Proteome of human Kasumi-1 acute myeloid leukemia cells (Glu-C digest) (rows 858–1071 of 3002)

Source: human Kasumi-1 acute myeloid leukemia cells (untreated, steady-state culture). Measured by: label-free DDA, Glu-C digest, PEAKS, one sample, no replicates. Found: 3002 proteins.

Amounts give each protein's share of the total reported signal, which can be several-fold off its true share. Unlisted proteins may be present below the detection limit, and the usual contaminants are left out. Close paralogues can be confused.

{"rank": 858, "gene": "HMGN3", "description": "High mobility group nucleosome-binding domain-containing protein 3", "abundance (%)": 0.013}
{"rank": 859, "gene": "PDCD4", "description": "Programmed cell death protein 4", "abundance (%)": 0.013}
{"rank": 860, "gene": "PUS7", "description": "Pseudouridylate synthase 7 homolog", "abundance (%)": 0.013}
{"rank": 861, "gene": "SEC16A", "description": "Protein transport protein Sec16A", "abundance (%)": 0.013}
{"rank": 862, "gene": "CMPK1", "description": "UMP-CMP kinase", "abundance (%)": 0.013}
{"rank": 863, "gene": "BYSL", "description": "Bystin", "abundance (%)": 0.013}
{"rank": 864, "gene": "PRPSAP1", "description": "Phosphoribosyl pyrophosphate synthase-associated protein 1", "abundance (%)": 0.013}
{"rank": 865, "gene": "TIMM44", "description": "Mitochondrial import inner membrane translocase subunit TIM44", "abundance (%)": 0.013}
{"rank": 866, "gene": "RPL27A", "description": "Large ribosomal subunit protein uL15", "abundance (%)": 0.013}
{"rank": 867, "gene": "PSMD12", "description": "26S proteasome non-ATPase regulatory subunit 12", "abundance (%)": 0.013}
{"rank": 868, "gene": "GIT1", "description": "ARF GTPase-activating protein GIT1", "abundance (%)": 0.013}
{"rank": 869, "gene": "PDCD10", "description": "Programmed cell death protein 10", "abundance (%)": 0.013}
{"rank": 870, "gene": "FARSB", "description": "Phenylalanine--tRNA ligase beta subunit", "abundance (%)": 0.013}
{"rank": 871, "gene": "LRRC40", "description": "Leucine-rich repeat-containing protein 40", "abundance (%)": 0.013}
{"rank": 872, "gene": "DCTN1", "description": "Dynactin subunit 1", "abundance (%)": 0.013}
{"rank": 873, "gene": "SMCHD1", "description": "Structural maintenance of chromosomes flexible hinge domain-containing protein 1", "abundance (%)": 0.013}
{"rank": 874, "gene": "AMPD2", "description": "AMP deaminase 2", "abundance (%)": 0.013}
{"rank": 875, "gene": "CLTB", "description": "Clathrin light chain B", "abundance (%)": 0.013}
{"rank": 876, "gene": "SCAF11", "description": "Protein SCAF11", "abundance (%)": 0.013}
{"rank": 877, "gene": "ZNF460", "description": "Zinc finger protein 460", "abundance (%)": 0.013}
{"rank": 878, "gene": "MDC1", "description": "Mediator of DNA damage checkpoint protein 1", "abundance (%)": 0.013}
{"rank": 879, "gene": "POLR1A", "description": "DNA-directed RNA polymerase I subunit RPA1", "abundance (%)": 0.013}
{"rank": 880, "gene": "IDH3B", "description": "Isocitrate dehydrogenase [NAD] subunit beta, mitochondrial", "abundance (%)": 0.013}
{"rank": 881, "gene": "METTL3", "description": "N(6)-adenosine-methyltransferase catalytic subunit METTL3", "abundance (%)": 0.013}
{"rank": 882, "gene": "STK10", "description": "Serine/threonine-protein kinase 10", "abundance (%)": 0.013}
{"rank": 883, "gene": "HMGB3", "description": "High mobility group protein B3", "abundance (%)": 0.013}
{"rank": 884, "gene": "POLD1", "description": "DNA polymerase delta catalytic subunit", "abundance (%)": 0.013}
{"rank": 885, "gene": "RAVER1", "description": "Ribonucleoprotein PTB-binding 1", "abundance (%)": 0.013}
{"rank": 886, "gene": "EXOSC3", "description": "Exosome complex component RRP40", "abundance (%)": 0.013}
{"rank": 887, "gene": "NDUFB5", "description": "NADH dehydrogenase [ubiquinone] 1 beta subcomplex subunit 5, mitochondrial", "abundance (%)": 0.013}
{"rank": 888, "gene": "TBRG4", "description": "FAST kinase domain-containing protein 4", "abundance (%)": 0.013}
{"rank": 889, "gene": "HGS", "description": "Hepatocyte growth factor-regulated tyrosine kinase substrate", "abundance (%)": 0.013}
{"rank": 890, "gene": "DDX10", "description": "Probable ATP-dependent RNA helicase DDX10", "abundance (%)": 0.013}
{"rank": 891, "gene": "CTCF", "description": "Transcriptional repressor CTCF", "abundance (%)": 0.013}
{"rank": 892, "gene": "H1-3", "description": "Histone H1.3", "abundance (%)": 0.013}
{"rank": 893, "gene": "IPO7", "description": "Importin-7", "abundance (%)": 0.013}
{"rank": 894, "gene": "PMPCB", "description": "Mitochondrial-processing peptidase subunit beta", "abundance (%)": 0.013}
{"rank": 895, "gene": "PPP1CA", "description": "Serine/threonine-protein phosphatase PP1-alpha catalytic subunit", "abundance (%)": 0.013}
{"rank": 896, "gene": "ATXN2", "description": "Ataxin-2", "abundance (%)": 0.013}
{"rank": 897, "gene": "PRP4K", "description": "Serine/threonine-protein kinase PRP4 homolog", "abundance (%)": 0.013}
{"rank": 898, "gene": "DNPH1", "description": "5-hydroxymethyl-dUMP N-hydrolase", "abundance (%)": 0.013}
{"rank": 899, "gene": "PTRHD1", "description": "Putative peptidyl-tRNA hydrolase PTRHD1", "abundance (%)": 0.012}
{"rank": 900, "gene": "DCUN1D1", "description": "DCN1-like protein 1", "abundance (%)": 0.012}
{"rank": 901, "gene": "NOL10", "description": "Nucleolar protein 10", "abundance (%)": 0.012}
{"rank": 902, "gene": "SGTA", "description": "Small glutamine-rich tetratricopeptide repeat-containing protein alpha", "abundance (%)": 0.012}
{"rank": 903, "gene": "SDHB", "description": "Succinate dehydrogenase [ubiquinone] iron-sulfur subunit, mitochondrial", "abundance (%)": 0.012}
{"rank": 904, "gene": "THUMPD1", "description": "THUMP domain-containing protein 1", "abundance (%)": 0.012}
{"rank": 905, "gene": "NDUFA8", "description": "NADH dehydrogenase [ubiquinone] 1 alpha subcomplex subunit 8", "abundance (%)": 0.012}
{"rank": 906, "gene": "PPIH", "description": "Peptidyl-prolyl cis-trans isomerase H", "abundance (%)": 0.012}
{"rank": 907, "gene": "RIMOC1", "description": "RAB7A-interacting MON1-CCZ1 complex subunit 1", "abundance (%)": 0.012}
{"rank": 908, "gene": "RAD21", "description": "Double-strand-break repair protein rad21 homolog", "abundance (%)": 0.012}
{"rank": 909, "gene": "LLPH", "description": "Protein LLP homolog", "abundance (%)": 0.012}
{"rank": 910, "gene": "CAPZA2", "description": "F-actin-capping protein subunit alpha-2", "abundance (%)": 0.012}
{"rank": 911, "gene": "BCLAF1", "description": "Bcl-2-associated transcription factor 1", "abundance (%)": 0.012}
{"rank": 912, "gene": "UBXN4", "description": "UBX domain-containing protein 4", "abundance (%)": 0.012}
{"rank": 913, "gene": "RNPEP", "description": "Aminopeptidase B", "abundance (%)": 0.012}
{"rank": 914, "gene": "MAPK1", "description": "Mitogen-activated protein kinase 1", "abundance (%)": 0.012}
{"rank": 915, "gene": "IARS2", "description": "Isoleucine--tRNA ligase, mitochondrial", "abundance (%)": 0.012}
{"rank": 916, "gene": "MSH6", "description": "DNA mismatch repair protein Msh6", "abundance (%)": 0.012}
{"rank": 917, "gene": "ACSL4", "description": "Long-chain-fatty-acid--CoA ligase 4", "abundance (%)": 0.012}
{"rank": 918, "gene": "PHF10", "description": "PHD finger protein 10", "abundance (%)": 0.012}
{"rank": 919, "gene": "RSL1D1", "description": "Ribosomal L1 domain-containing protein 1", "abundance (%)": 0.012}
{"rank": 920, "gene": "UNC45A", "description": "Protein unc-45 homolog A", "abundance (%)": 0.012}
{"rank": 921, "gene": "RAE1", "description": "mRNA export factor RAE1", "abundance (%)": 0.012}
{"rank": 922, "gene": "ZW10", "description": "Centromere/kinetochore protein zw10 homolog", "abundance (%)": 0.012}
{"rank": 923, "gene": "VAPB", "description": "Vesicle-associated membrane protein-associated protein B/C", "abundance (%)": 0.012}
{"rank": 924, "gene": "SCAMP2", "description": "Secretory carrier-associated membrane protein 2", "abundance (%)": 0.012}
{"rank": 925, "gene": "POMP", "description": "Proteasome maturation protein", "abundance (%)": 0.012}
{"rank": 926, "gene": "TCHP", "description": "Trichoplein keratin filament-binding protein", "abundance (%)": 0.012}
{"rank": 927, "gene": "PEPD", "description": "Xaa-Pro dipeptidase", "abundance (%)": 0.011}
{"rank": 928, "gene": "TSNAX", "description": "Translin-associated protein X", "abundance (%)": 0.011}
{"rank": 929, "gene": "CHID1", "description": "Chitinase domain-containing protein 1", "abundance (%)": 0.011}
{"rank": 930, "gene": "SFXN1", "description": "Sideroflexin-1", "abundance (%)": 0.011}
{"rank": 931, "gene": "ADGRE5", "description": "Adhesion G protein-coupled receptor E5", "abundance (%)": 0.011}
{"rank": 932, "gene": "ARHGEF6", "description": "Rho guanine nucleotide exchange factor 6", "abundance (%)": 0.011}
{"rank": 933, "gene": "TK1", "description": "Thymidine kinase, cytosolic", "abundance (%)": 0.011}
{"rank": 934, "gene": "MYO1F", "description": "Unconventional myosin-If", "abundance (%)": 0.011}
{"rank": 935, "gene": "PEX19", "description": "Peroxisomal biogenesis factor 19", "abundance (%)": 0.011}
{"rank": 936, "gene": "NEK9", "description": "Serine/threonine-protein kinase Nek9", "abundance (%)": 0.011}
{"rank": 937, "gene": "LSM2", "description": "U6 snRNA-associated Sm-like protein LSm2", "abundance (%)": 0.011}
{"rank": 938, "gene": "ATP6V0D1", "description": "V-type proton ATPase subunit d 1", "abundance (%)": 0.011}
{"rank": 939, "gene": "SURF6", "description": "Surfeit locus protein 6", "abundance (%)": 0.011}
{"rank": 940, "gene": "HDAC1", "description": "Histone deacetylase 1", "abundance (%)": 0.011}
{"rank": 941, "gene": "RSBN1", "description": "Lysine-specific demethylase 9", "abundance (%)": 0.011}
{"rank": 942, "gene": "PKN1", "description": "Serine/threonine-protein kinase N1", "abundance (%)": 0.011}
{"rank": 943, "gene": "ADSL", "description": "Adenylosuccinate lyase", "abundance (%)": 0.011}
{"rank": 944, "gene": "EPB41L2", "description": "Band 4.1-like protein 2", "abundance (%)": 0.011}
{"rank": 945, "gene": "EIF2S3", "description": "Eukaryotic translation initiation factor 2 subunit 3", "abundance (%)": 0.011}
{"rank": 946, "gene": "ZYX", "description": "Zyxin", "abundance (%)": 0.011}
{"rank": 947, "gene": "CAPZA1", "description": "F-actin-capping protein subunit alpha-1", "abundance (%)": 0.011}
{"rank": 948, "gene": "QKI", "description": "KH domain-containing RNA-binding protein QKI", "abundance (%)": 0.011}
{"rank": 949, "gene": "UBA6", "description": "Ubiquitin-like modifier-activating enzyme 6", "abundance (%)": 0.011}
{"rank": 950, "gene": "ITGA4", "description": "Integrin alpha-4", "abundance (%)": 0.011}
{"rank": 951, "gene": "FES", "description": "Tyrosine-protein kinase Fes/Fps", "abundance (%)": 0.011}
{"rank": 952, "gene": "REPS1", "description": "RalBP1-associated Eps domain-containing protein 1", "abundance (%)": 0.011}
{"rank": 953, "gene": "KRR1", "description": "KRR1 small subunit processome component homolog", "abundance (%)": 0.011}
{"rank": 954, "gene": "CLINT1", "description": "Clathrin interactor 1", "abundance (%)": 0.011}
{"rank": 955, "gene": "SRSF6", "description": "Serine/arginine-rich splicing factor 6", "abundance (%)": 0.011}
{"rank": 956, "gene": "FRG1", "description": "Protein FRG1", "abundance (%)": 0.011}
{"rank": 957, "gene": "UBQLN1", "description": "Ubiquilin-1", "abundance (%)": 0.011}
{"rank": 958, "gene": "HSP90AB4P", "description": "Putative heat shock protein HSP 90-beta 4", "abundance (%)": 0.011}
{"rank": 959, "gene": "GTF3C6", "description": "General transcription factor 3C polypeptide 6", "abundance (%)": 0.011}
{"rank": 960, "gene": "RBM8A", "description": "RNA-binding protein 8A", "abundance (%)": 0.011}
{"rank": 961, "gene": "RAB11B", "description": "Ras-related protein Rab-11B", "abundance (%)": 0.011}
{"rank": 962, "gene": "TPP2", "description": "Tripeptidyl-peptidase 2", "abundance (%)": 0.011}
{"rank": 963, "gene": "CRKL", "description": "Crk-like protein", "abundance (%)": 0.011}
{"rank": 964, "gene": "ARHGEF1", "description": "Rho guanine nucleotide exchange factor 1", "abundance (%)": 0.011}
{"rank": 965, "gene": "AK3", "description": "GTP:AMP phosphotransferase AK3, mitochondrial", "abundance (%)": 0.011}
{"rank": 966, "gene": "GRHPR", "description": "Glyoxylate reductase/hydroxypyruvate reductase", "abundance (%)": 0.011}
{"rank": 967, "gene": "PSPH", "description": "Phosphoserine phosphatase", "abundance (%)": 0.011}
{"rank": 968, "gene": "TSC22D4", "description": "TSC22 domain family protein 4", "abundance (%)": 0.011}
{"rank": 969, "gene": "PIEZO1", "description": "Piezo-type mechanosensitive ion channel component 1", "abundance (%)": 0.011}
{"rank": 970, "gene": "INTS14", "description": "Integrator complex subunit 14", "abundance (%)": 0.011}
{"rank": 971, "gene": "IMP4", "description": "U3 small nucleolar ribonucleoprotein protein IMP4", "abundance (%)": 0.011}
{"rank": 972, "gene": "CACYBP", "description": "Calcyclin-binding protein", "abundance (%)": 0.011}
{"rank": 973, "gene": "SAAL1", "description": "Protein SAAL1", "abundance (%)": 0.011}
{"rank": 974, "gene": "PALS2", "description": "Protein PALS2", "abundance (%)": 0.011}
{"rank": 975, "gene": "ZNF318", "description": "Zinc finger protein 318", "abundance (%)": 0.011}
{"rank": 976, "gene": "NADK2", "description": "NAD kinase 2, mitochondrial", "abundance (%)": 0.011}
{"rank": 977, "gene": "DENR", "description": "Density-regulated protein", "abundance (%)": 0.01}
{"rank": 978, "gene": "CD33", "description": "Myeloid cell surface antigen CD33", "abundance (%)": 0.01}
{"rank": 979, "gene": "MIX23", "description": "Protein MIX23", "abundance (%)": 0.01}
{"rank": 980, "gene": "SEC63", "description": "Translocation protein SEC63 homolog", "abundance (%)": 0.01}
{"rank": 981, "gene": "BZW2", "description": "eIF5-mimic protein 1", "abundance (%)": 0.01}
{"rank": 982, "gene": "PTK2B", "description": "Protein-tyrosine kinase 2-beta", "abundance (%)": 0.01}
{"rank": 983, "gene": "CLEC11A", "description": "C-type lectin domain family 11 member A", "abundance (%)": 0.01}
{"rank": 984, "gene": "NUP43", "description": "Nucleoporin Nup43", "abundance (%)": 0.01}
{"rank": 985, "gene": "DDX20", "description": "Probable ATP-dependent RNA helicase DDX20", "abundance (%)": 0.01}
{"rank": 986, "gene": "THOC3", "description": "THO complex subunit 3", "abundance (%)": 0.01}
{"rank": 987, "gene": "ARHGAP4", "description": "Rho GTPase-activating protein 4", "abundance (%)": 0.01}
{"rank": 988, "gene": "NSDHL", "description": "Sterol-4-alpha-carboxylate 3-dehydrogenase, decarboxylating", "abundance (%)": 0.01}
{"rank": 989, "gene": "PSPC1", "description": "Paraspeckle component 1", "abundance (%)": 0.01}
{"rank": 990, "gene": "GMFB", "description": "Glia maturation factor beta", "abundance (%)": 0.01}
{"rank": 991, "gene": "CLPB", "description": "Mitochondrial disaggregase", "abundance (%)": 0.01}
{"rank": 992, "gene": "ENY2", "description": "Transcription and mRNA export factor ENY2", "abundance (%)": 0.01}
{"rank": 993, "gene": "HBS1L", "description": "HBS1-like protein", "abundance (%)": 0.01}
{"rank": 994, "gene": "HDLBP", "description": "Vigilin", "abundance (%)": 0.01}
{"rank": 995, "gene": "AIMP2", "description": "Aminoacyl tRNA synthase complex-interacting multifunctional protein 2", "abundance (%)": 0.01}
{"rank": 996, "gene": "NDUFA5", "description": "NADH dehydrogenase [ubiquinone] 1 alpha subcomplex subunit 5", "abundance (%)": 0.01}
{"rank": 997, "gene": "ZEB2", "description": "Zinc finger E-box-binding homeobox 2", "abundance (%)": 0.01}
{"rank": 998, "gene": "THOC1", "description": "THO complex subunit 1", "abundance (%)": 0.01}
{"rank": 999, "gene": "PCYT2", "description": "Ethanolamine-phosphate cytidylyltransferase", "abundance (%)": 0.01}
{"rank": 1000, "gene": "MRPL54", "description": "Large ribosomal subunit protein mL54", "abundance (%)": 0.01}
{"rank": 1001, "gene": "KTN1", "description": "Kinectin", "abundance (%)": 0.01}
{"rank": 1002, "gene": "BAG1", "description": "BAG family molecular chaperone regulator 1", "abundance (%)": 0.01}
{"rank": 1003, "gene": "RBM25", "description": "RNA-binding protein 25", "abundance (%)": 0.01}
{"rank": 1004, "gene": "HIBADH", "description": "3-hydroxyisobutyrate dehydrogenase, mitochondrial", "abundance (%)": 0.01}
{"rank": 1005, "gene": "PML", "description": "Protein PML", "abundance (%)": 0.01}
{"rank": 1006, "gene": "MAP2K2", "description": "Dual specificity mitogen-activated protein kinase kinase 2", "abundance (%)": 0.0099}
{"rank": 1007, "gene": "ACBD3", "description": "Golgi resident protein GCP60", "abundance (%)": 0.0099}
{"rank": 1008, "gene": "NDUFAF3", "description": "NADH dehydrogenase [ubiquinone] 1 alpha subcomplex assembly factor 3", "abundance (%)": 0.0099}
{"rank": 1009, "gene": "UHRF1", "description": "E3 ubiquitin-protein ligase UHRF1", "abundance (%)": 0.0099}
{"rank": 1010, "gene": "WBP11", "description": "WW domain-binding protein 11", "abundance (%)": 0.0099}
{"rank": 1011, "gene": "DNMBP", "description": "Dynamin-binding protein", "abundance (%)": 0.0098}
{"rank": 1012, "gene": "ATP6V1D", "description": "V-type proton ATPase subunit D", "abundance (%)": 0.0098}
{"rank": 1013, "gene": "MTA2", "description": "Metastasis-associated protein MTA2", "abundance (%)": 0.0098}
{"rank": 1014, "gene": "IWS1", "description": "Protein IWS1 homolog", "abundance (%)": 0.0098}
{"rank": 1015, "gene": "KRI1", "description": "Protein KRI1 homolog", "abundance (%)": 0.0098}
{"rank": 1016, "gene": "CHMP4B", "description": "Charged multivesicular body protein 4b", "abundance (%)": 0.0098}
{"rank": 1017, "gene": "DNAJC3", "description": "DnaJ homolog subfamily C member 3", "abundance (%)": 0.0098}
{"rank": 1018, "gene": "NIPBL", "description": "Nipped-B-like protein", "abundance (%)": 0.0097}
{"rank": 1019, "gene": "GABPA", "description": "GA-binding protein alpha chain", "abundance (%)": 0.0097}
{"rank": 1020, "gene": "FKBP11", "description": "Peptidyl-prolyl cis-trans isomerase FKBP11", "abundance (%)": 0.0097}
{"rank": 1021, "gene": "NDUFB11", "description": "NADH dehydrogenase [ubiquinone] 1 beta subcomplex subunit 11, mitochondrial", "abundance (%)": 0.0097}
{"rank": 1022, "gene": "ATP5PO", "description": "ATP synthase peripheral stalk subunit OSCP, mitochondrial", "abundance (%)": 0.0097}
{"rank": 1023, "gene": "NAT10", "description": "RNA cytidine acetyltransferase", "abundance (%)": 0.0096}
{"rank": 1024, "gene": "NCOA5", "description": "Nuclear receptor coactivator 5", "abundance (%)": 0.0096}
{"rank": 1025, "gene": "EIF3H", "description": "Eukaryotic translation initiation factor 3 subunit H", "abundance (%)": 0.0096}
{"rank": 1026, "gene": "ADSS2", "description": "Adenylosuccinate synthetase isozyme 2", "abundance (%)": 0.0096}
{"rank": 1027, "gene": "MPHOSPH10", "description": "U3 small nucleolar ribonucleoprotein protein MPP10", "abundance (%)": 0.0095}
{"rank": 1028, "gene": "CDKN2AIP", "description": "CDKN2A-interacting protein", "abundance (%)": 0.0095}
{"rank": 1029, "gene": "GAMT", "description": "Guanidinoacetate N-methyltransferase", "abundance (%)": 0.0095}
{"rank": 1030, "gene": "POLR2I", "description": "DNA-directed RNA polymerase II subunit RPB9", "abundance (%)": 0.0095}
{"rank": 1031, "gene": "TRMT10C", "description": "tRNA methyltransferase 10 homolog C", "abundance (%)": 0.0094}
{"rank": 1032, "gene": "DOCK8", "description": "Dedicator of cytokinesis protein 8", "abundance (%)": 0.0094}
{"rank": 1033, "gene": "VRK1", "description": "Serine/threonine-protein kinase VRK1", "abundance (%)": 0.0094}
{"rank": 1034, "gene": "TMA16", "description": "Translation machinery-associated protein 16", "abundance (%)": 0.0093}
{"rank": 1035, "gene": "BET1", "description": "BET1 homolog", "abundance (%)": 0.0093}
{"rank": 1036, "gene": "RBM3", "description": "RNA-binding protein 3", "abundance (%)": 0.0093}
{"rank": 1037, "gene": "SPN", "description": "Leukosialin", "abundance (%)": 0.0093}
{"rank": 1038, "gene": "ENG", "description": "Endoglin", "abundance (%)": 0.0093}
{"rank": 1039, "gene": "MIF4GD", "description": "MIF4G domain-containing protein", "abundance (%)": 0.0093}
{"rank": 1040, "gene": "SMIM24", "description": "Small integral membrane protein 24", "abundance (%)": 0.0093}
{"rank": 1041, "gene": "SEC24C", "description": "Protein transport protein Sec24C", "abundance (%)": 0.0093}
{"rank": 1042, "gene": "TCEA1", "description": "Transcription elongation factor A protein 1", "abundance (%)": 0.0092}
{"rank": 1043, "gene": "DIS3", "description": "Exosome complex exonuclease RRP44", "abundance (%)": 0.0092}
{"rank": 1044, "gene": "RTF1", "description": "RNA polymerase-associated protein RTF1 homolog", "abundance (%)": 0.0092}
{"rank": 1045, "gene": "FHOD1", "description": "FH1/FH2 domain-containing protein 1", "abundance (%)": 0.0092}
{"rank": 1046, "gene": "ACSF2", "description": "Medium-chain acyl-CoA ligase ACSF2, mitochondrial", "abundance (%)": 0.0092}
{"rank": 1047, "gene": "TCERG1", "description": "Transcription elongation regulator 1", "abundance (%)": 0.0092}
{"rank": 1048, "gene": "CHORDC1", "description": "Cysteine and histidine-rich domain-containing protein 1", "abundance (%)": 0.0091}
{"rank": 1049, "gene": "LPCAT2", "description": "Lysophosphatidylcholine acyltransferase 2", "abundance (%)": 0.0091}
{"rank": 1050, "gene": "KPNA1", "description": "Importin subunit alpha-5", "abundance (%)": 0.0091}
{"rank": 1051, "gene": "ARFGAP3", "description": "ADP-ribosylation factor GTPase-activating protein 3", "abundance (%)": 0.0091}
{"rank": 1052, "gene": "ISOC1", "description": "Isochorismatase domain-containing protein 1", "abundance (%)": 0.009}
{"rank": 1053, "gene": "TMED4", "description": "Transmembrane emp24 domain-containing protein 4", "abundance (%)": 0.009}
{"rank": 1054, "gene": "RRBP1", "description": "Ribosome-binding protein 1", "abundance (%)": 0.009}
{"rank": 1055, "gene": "ERLIN2", "description": "Erlin-2", "abundance (%)": 0.009}
{"rank": 1056, "gene": "ZPR1", "description": "Zinc finger protein ZPR1", "abundance (%)": 0.009}
{"rank": 1057, "gene": "RAB44", "description": "Ras-related protein Rab-44", "abundance (%)": 0.009}
{"rank": 1058, "gene": "ROCK1", "description": "Rho-associated protein kinase 1", "abundance (%)": 0.0089}
{"rank": 1059, "gene": "AKR7A2", "description": "Aflatoxin B1 aldehyde reductase member 2", "abundance (%)": 0.0089}
{"rank": 1060, "gene": "TIMM8A", "description": "Mitochondrial import inner membrane translocase subunit Tim8 A", "abundance (%)": 0.0089}
{"rank": 1061, "gene": "DIAPH1", "description": "Protein diaphanous homolog 1", "abundance (%)": 0.0089}
{"rank": 1062, "gene": "ATP6V1A", "description": "V-type proton ATPase catalytic subunit A", "abundance (%)": 0.0089}
{"rank": 1063, "gene": "RPL24", "description": "Large ribosomal subunit protein eL24", "abundance (%)": 0.0088}
{"rank": 1064, "gene": "PYCARD", "description": "Apoptosis-associated speck-like protein containing a CARD", "abundance (%)": 0.0088}
{"rank": 1065, "gene": "MTHFD2", "description": "Bifunctional methylenetetrahydrofolate dehydrogenase/cyclohydrolase, mitochondrial", "abundance (%)": 0.0088}
{"rank": 1066, "gene": "CISD1", "description": "CDGSH iron-sulfur domain-containing protein 1", "abundance (%)": 0.0088}
{"rank": 1067, "gene": "ILF3", "description": "Interleukin enhancer-binding factor 3", "abundance (%)": 0.0087}
{"rank": 1068, "gene": "PDXDC1", "description": "Pyridoxal-dependent decarboxylase domain-containing protein 1", "abundance (%)": 0.0087}
{"rank": 1069, "gene": "PLXNB2", "description": "Plexin-B2", "abundance (%)": 0.0087}
{"rank": 1070, "gene": "HDAC2", "description": "Histone deacetylase 2", "abundance (%)": 0.0087}
{"rank": 1071, "gene": "AKAP8", "description": "A-kinase anchor protein 8", "abundance (%)": 0.0087}